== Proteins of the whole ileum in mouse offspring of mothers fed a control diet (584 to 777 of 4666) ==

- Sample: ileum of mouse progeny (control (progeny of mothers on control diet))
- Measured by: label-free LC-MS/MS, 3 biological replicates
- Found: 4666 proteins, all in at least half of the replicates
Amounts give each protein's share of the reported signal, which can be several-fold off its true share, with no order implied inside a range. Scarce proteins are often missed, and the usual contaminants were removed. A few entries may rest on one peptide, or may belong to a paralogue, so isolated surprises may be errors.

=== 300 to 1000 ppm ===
- Aldehyde dehydrogenase family 16 member A1 (Aldh16a1)
- Apolipoprotein A-IV (Apoa4)
- Enoyl-CoA delta isomerase 1, mitochondrial (Eci1)
- Fatty-acid amide hydrolase 1 (Faah)
- Bifunctional 3'-phosphoadenosine 5'-phosphosulfate synthase 1 (Papss1)
- Phosphoglucomutase-1 (Pgm1)
- NADPH--cytochrome P450 reductase (Por)
- Proteasome subunit beta type-4 (Psmb4)
- 26S proteasome regulatory subunit 8 (Psmc5)
- Large ribosomal subunit protein uL29 (Rpl35)
- Serine--tRNA ligase, cytoplasmic (Sars1)

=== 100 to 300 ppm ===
- Alpha-1B-glycoprotein (A1bg)
- Acetoacetyl-CoA synthetase (Aacs)
- Acetyl-CoA acetyltransferase, cytosolic (Acat2)
- Angiotensin-converting enzyme 2 (Ace2)
- Long-chain-fatty-acid--CoA ligase 1 (Acsl1)
- Acetyl-coenzyme A synthetase 2-like, mitochondrial (Acss1)
- Alpha-adducin (Add1)
- Adenylosuccinate lyase (Adsl)
- Adenylosuccinate synthetase isozyme 2 (Adss2)
- Aflatoxin B1 aldehyde reductase member 2 (Akr7a2)
- Pancreatic alpha-amylase 2a5 (Amy2a5)
- Annexin A7 (Anxa7)
- AP-1 complex subunit gamma-1 (Ap1g1)
- Adenine phosphoribosyltransferase (Aprt)
- Actin-related protein 2/3 complex subunit 3 (Arpc3)
- Acid ceramidase (Asah1)
- V-type proton ATPase catalytic subunit A (Atp6v1a)
- V-type proton ATPase subunit B, brain isoform (Atp6v1b2)
- Large proline-rich protein BAG6 (Bag6)
- Bleomycin hydrolase (Blmh)
- eIF5-mimic protein 2 (Bzw1)
- Carbonic anhydrase 1 (Ca1)
- Calcium/calmodulin-dependent protein kinase type II subunit delta (Camk2d)
- F-actin-capping protein subunit alpha-1 (Capza1)
- Caspase-7 (Casp7)
- Caveolae-associated protein 1 (Cavin1)
- Creatine kinase M-type (Ckm)
- Calcium-activated chloride channel regulator 4A (Clca4a)
- Claudin-7 (Cldn7)
- N-acylneuraminate cytidylyltransferase (Cmas)
- Copine-3 (Cpne3)
- Carnitine O-palmitoyltransferase 1, liver isoform (Cpt1a)
- Casein kinase II subunit alpha (Csnk2a1)
- Cytoplasmic FMR1-interacting protein 1 (Cyfip1)
- Cytochrome P450 3A13 (Cyp3a13)
- Decorin (Dcn)
- DNA damage-binding protein 1 (Ddb1)
- Dehydrogenase/reductase SDR family member 4 (Dhrs4)
- DnaJ homolog subfamily A member 2 (Dnaja2)
- Dynamin-1-like protein (Dnm1l)
- Dihydropyrimidinase-related protein 3 (Dpysl3)
- Enoyl-CoA hydratase, mitochondrial (Echs1)
- Elongation factor 1-beta (Eef1b)
- EH domain-containing protein 4 (Ehd4)
- Eukaryotic translation initiation factor 2 subunit 1 (Eif2s1)
- Eukaryotic translation initiation factor 3 subunit C (Eif3c)
- Eukaryotic translation initiation factor 3 subunit D (Eif3d)
- Eukaryotic translation initiation factor 3 subunit E (Eif3e)
- Eukaryotic translation initiation factor 4 gamma 1 (Eif4g1)
- ELAV-like protein 1 (Elavl1)
- Ectonucleoside triphosphate diphosphohydrolase 5 (Entpd5)
- Band 4.1-like protein 3 (Epb41l3)
- Epidermal growth factor receptor kinase substrate 8-like protein 3 (Eps8l3)
- Erlin-2 (Erlin2)
- Fatty acid-binding protein, adipocyte (Fabp4)
- Fermitin family homolog 2 (Fermt2)
- UDP-glucose 4-epimerase (Gale)
- Glycine--tRNA ligase (Gars1)
- Stalled ribosome sensor GCN1 (Gcn1)
- Rab GDP dissociation inhibitor alpha (Gdi1)
- Lysophospholipase D GDPD1 (Gdpd1)
- Glycerol kinase (Gk)
- Lactoylglutathione lyase (Glo1)
- Glutaminase kidney isoform, mitochondrial (Gls)
- Mannose-1-phosphate guanylyltransferase catalytic subunit beta (Gmppb)
- Guanine nucleotide-binding protein G(I)/G(S)/G(T) subunit beta-2 (Gnb2)
- Glycerol-3-phosphate dehydrogenase 1-like protein (Gpd1l)
- Alanine aminotransferase 1 (Gpt)
- Gasdermin-E (Gsdme)
- Glutathione synthetase (Gss)
- Glutathione S-transferase A4 (Gsta4)
- Histone H1.0 (H1-0)
- H-2 class II histocompatibility antigen, A-Q beta chain (H2-Ab1)
- H-2 class I histocompatibility antigen, D-B alpha chain (H2-D1)
- H-2 class I histocompatibility antigen, K-D alpha chain (H2-K1)
- Histidine--tRNA ligase, cytoplasmic (Hars1)
- High mobility group protein B2 (Hmgb2)
- Heterogeneous nuclear ribonucleoprotein H (Hnrnph1)
- Heterochromatin protein 1-binding protein 3 (Hp1bp3)
- Hypoxanthine-guanine phosphoribosyltransferase (Hprt1)
- Hemopexin (Hpx)
- Heat shock protein 105 kDa (Hsph1)
- Isoleucine--tRNA ligase, cytoplasmic (Iars1)
- Ig gamma-1 chain C region, membrane-bound form (Ighg1)
- Scaffold protein ILK (Ilk)
- 2-hydroxyacyl-CoA lyase 2 (Ilvbl)
- Isochorismatase domain-containing protein 1 (Isoc1)
- Inositol-tetrakisphosphate 1-kinase (Itpk1)
- Histone acetyltransferase KAT8 (Kat8)
- Far upstream element-binding protein 2 (Khsrp)
- Kinesin-1 heavy chain (Kif5b)
- Keratin, type I cytoskeletal 18 (Krt18)
- Leucine--tRNA ligase, cytoplasmic (Lars1)
- Galectin-3 (Lgals3)
- Acyl-protein thioesterase 1 (Lypla1)
- Mitogen-activated protein kinase 1 (Mapk1)
- Calcium uniporter protein, mitochondrial (Mcu)
- NADP-dependent malic enzyme (Me1)
- Malectin (Mlec)
- 3-mercaptopyruvate sulfurtransferase (Mpst)
- NADH-ubiquinone oxidoreductase chain 4 (Mtnd4)
- Methionine synthase (Mtr)
- Unconventional myosin-VI (Myo6)
- Nicotinamide phosphoribosyltransferase (Nampt)
- Nck-associated protein 1 (Nckap1)
- Cytochrome c oxidase subunit NDUFA4 (Ndufa4)
- Glycylpeptide N-tetradecanoyltransferase 1 (Nmt1)
- Non-POU domain-containing octamer-binding protein (Nono)
- Vesicle-fusing ATPase (Nsf)
- Platelet-activating factor acetylhydrolase IB subunit beta (Pafah1b1)
- Palladin (Palld)
- Poly(rC)-binding protein 2 (Pcbp2)
- Proliferating cell nuclear antigen (Pcna)
- Phosphatidylethanolamine-binding protein 1 (Pebp1)
- Phosphatidylinositol-binding clathrin assembly protein (Picalm)
- Polymeric immunoglobulin receptor (Pigr)
- Phospholipase B-like 1 (Plbd1)
- Phosphomannomutase 2 (Pmm2)
- Peptidyl-prolyl cis-trans isomerase D (Ppid)
- Serine/threonine-protein phosphatase 2A catalytic subunit alpha isoform (Ppp2ca)
- Prolyl endopeptidase (Prep)
- cAMP-dependent protein kinase catalytic subunit alpha (Prkaca)
- cAMP-dependent protein kinase type II-alpha regulatory subunit (Prkar2a)
- Pre-mRNA-processing factor 19 (Prpf19)
- Prosaposin (Psap)
- Proteasome subunit alpha type-5 (Psma5)
- Proteasome subunit beta type-1 (Psmb1)
- Proteasome subunit beta type-3 (Psmb3)
- 26S proteasome regulatory subunit 6A (Psmc3)
- 26S proteasome non-ATPase regulatory subunit 12 (Psmd12)
- 26S proteasome non-ATPase regulatory subunit 3 (Psmd3)
- Ester hydrolase C11orf54 homolog (Q91V76)
- Ras-related protein Rab-10 (Rab10)
- Ras-related protein Rab-14 (Rab14)
- Ras-related protein Rab-2A (Rab2a)
- Ras-related protein Rab-5C (Rab5c)
- Protein RCC2 (Rcc2)
- Retinol dehydrogenase 7 (Rdh7)
- Large ribosomal subunit protein uL22 (Rpl17)
- Large ribosomal subunit protein eL19 (Rpl19)
- Large ribosomal subunit protein eL21 (Rpl21)
- Large ribosomal subunit protein uL24 (Rpl26)
- Large ribosomal subunit protein eL28 (Rpl28)
- Large ribosomal subunit protein eL34 (Rpl34)
- Large ribosomal subunit protein P1 (Rplp1)
- Large ribosomal subunit protein P2 (Rplp2)
- Small ribosomal subunit protein eS27 (Rps27)
- Reticulon-3 (Rtn3)
- Small COPII coat GTPase SAR1B (Sar1b)
- Retinoid-inducible serine carboxypeptidase (Scpep1)
- Protein transport protein Sec61 subunit alpha isoform 1 (Sec61a1)
- Septin-11 (Septin11)
- Serpin H1 (Serpinh1)
- Splicing factor 3B subunit 3 (Sf3b3)
- 14-3-3 protein sigma (Sfn)
- Sideroflexin-1 (Sfxn1)
- Sphingosine-1-phosphate lyase 1 (Sgpl1)
- Serine hydroxymethyltransferase, cytosolic (Shmt1)
- Tricarboxylate transport protein, mitochondrial (Slc25a1)
- Mitochondrial dicarboxylate carrier (Slc25a10)
- Mitochondrial 2-oxoglutarate/malate carrier protein (Slc25a11)
- Electrogenic aspartate/glutamate antiporter SLC25A12, mitochondrial (Slc25a12)
- Sodium/glucose cotransporter 1 (Slc5a1)
- U5 small nuclear ribonucleoprotein 200 kDa helicase (Snrnp200)
- Small nuclear ribonucleoprotein Sm D3 (Snrpd3)
- Superoxide dismutase [Cu-Zn] (Sod1)
- Sepiapterin reductase (Spr)
- Serine/arginine-rich splicing factor 1 (Srsf1)
- Dolichyl-diphosphooligosaccharide--protein glycosyltransferase subunit STT3B (Stt3b)
- Sulfotransferase 2B1 (Sult2b1)
- Surfeit locus protein 4 (Surf4)
- Transforming growth factor-beta-induced protein ig-h3 (Tgfbi)
- Mitochondrial import receptor subunit TOM70 (Tomm70)
- Splicing factor U2AF 65 kDa subunit (U2af2)
- Ubiquitin-conjugating enzyme E2 D3 (Ube2d3)
- Ubiquitin-conjugating enzyme E2 L3 (Ube2l3)
- Cytochrome b-c1 complex subunit 8 (Uqcrq)
- Harmonin (Ush1c)
- General vesicular transport factor p115 (Uso1)
- Ubiquitin carboxyl-terminal hydrolase 5 (Usp5)
- Vesicle-associated membrane protein-associated protein A (Vapa)
- Valine--tRNA ligase (Vars1)
- Xaa-Pro aminopeptidase 2 (Xpnpep2)